Ubinuclein-1 (Ubn1) interactome in mouse embryonic stem cells by streptavidin pull-down

Ubn1 is a core subunit of the HIRA complex, which deposits the histone variant H3.3 into euchromatin independently of DNA replication. Ubn1 carrying a C-terminal AVI tag was expressed from a doxycycline-inducible plasmid in mouse embryonic stem cells that also expressed the biotin ligase BirA, so the tagged bait became biotinylated in the cell. Nuclear lysates were captured on streptavidin beads and compared with pull-downs from cells without a tagged bait.

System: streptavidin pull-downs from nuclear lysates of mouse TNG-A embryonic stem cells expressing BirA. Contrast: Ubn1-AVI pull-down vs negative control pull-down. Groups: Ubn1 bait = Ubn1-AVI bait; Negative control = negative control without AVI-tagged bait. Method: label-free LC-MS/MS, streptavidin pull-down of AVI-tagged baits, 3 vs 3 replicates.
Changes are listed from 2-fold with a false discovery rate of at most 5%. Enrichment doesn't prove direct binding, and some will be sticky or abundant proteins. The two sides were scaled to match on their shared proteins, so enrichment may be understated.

Of 53 proteins compared, 21 were enriched.

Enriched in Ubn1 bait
Cabin1 (Calcineurin-binding protein cabin-1): 130×, 3/3 agree, q=6e-06; Hspa8 (Heat shock cognate 71 kDa protein): 26×, 3/3 agree, q=6e-06; H1-1 (Histone H1.1): 12×, 3/3 agree, q=0.001; H1-2 (Histone H1.2): 11×, 3/3 agree, q=0.001; Ncl (Nucleolin): 9.6×, 3/3 agree, q=0.0002; Hist1h2bp/H2bc12/H2bc4/… (Histone H2B type 1-P): 5.7×, 3/3 agree, q=0.0006; H4c1 (Histone H4): 4.6×, 3/3 agree, q=0.0004; H1-4 (Histone H1.4): 4.1×, 3/3 agree, q=0.001; H3-3a/H3-5/H3c2/… (Histone H3.3): 3.9×, 3/3 agree, q=0.0004; H2ac12/H2aj/H2ac20/… (Histone H2A type 1-H): 3.5×, 3/3 agree, q=0.0006; H2az2/H2az1 (Histone H2A.V): 3.2×, 3/3 agree, q=0.002; Rfc1 (Replication factor C subunit 1): 3×, 3/3 agree, q=0.01; H1-5 (Histone H1.5): 2.7×, 3/3 agree, q=0.004; Actb/Actg1 (Actin, cytoplasmic 1): 2.1×, 3/3 agree, q=0.004.

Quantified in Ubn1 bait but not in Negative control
Ubn1 (Ubinuclein-1): 3/3 replicates; Hira (Protein HIRA): 3/3 replicates; Ubn2 (Ubinuclein-2): 3/3 replicates; Asf1a (Histone chaperone ASF1A): 3/3 replicates; Hcfc1 (Host cell factor 1): 3/3 replicates; Rbbp4 (Histone-binding protein RBBP4): 3/3 replicates; Zbtb2 (Zinc finger and BTB domain containing 2): 3/3 replicates.

The bait co-purifies with the other HIRA complex members, including Hira, Cabin1, Ubn2 and Asf1a, along with histone H3.3 and other core and linker histones, which fits the complex's role as an H3.3 chaperone. The zinc-finger transcription factor Zbtb2 and Hcfc1 also appear only with the bait and may help recruit the complex to chromatin. Because the bait was overexpressed, and histones and nucleolin often stick to beads in nuclear pull-downs, their enrichment should be read with care.